**Gamma-tubulin interacting protein 2 (gip-2), Caenorhabditis elegans**

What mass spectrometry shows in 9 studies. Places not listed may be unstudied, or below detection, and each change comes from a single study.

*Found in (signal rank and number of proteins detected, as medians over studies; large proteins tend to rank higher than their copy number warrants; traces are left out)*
  whole animal  #2300 of 5500 (2 studies, 2100 to 2500)
  young adult  #2400 of 5400 (1 study)
  whole organism  #2800 of 5200 (2 studies, 2600 to 3100)
  L4 larva  #3500 of 6000 (1 study)
  whole body  #3400 of 5200 (3 studies, 2500 to 3900)